G1SNS5 – Rab GDP dissociation inhibitor, Oryctolagus cuniculus

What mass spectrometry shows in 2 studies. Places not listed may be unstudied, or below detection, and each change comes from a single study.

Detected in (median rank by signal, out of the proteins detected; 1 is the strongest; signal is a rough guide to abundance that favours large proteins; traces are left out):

• heart left ventricle  no. 250 of 4300 (1 study)
• liver  no. 170 of 1100 (1 study)
• liver (Oryctolagus cuniculus with Rabbit haemorrhagic disease virus)  no. 200 of 1200 (1 study)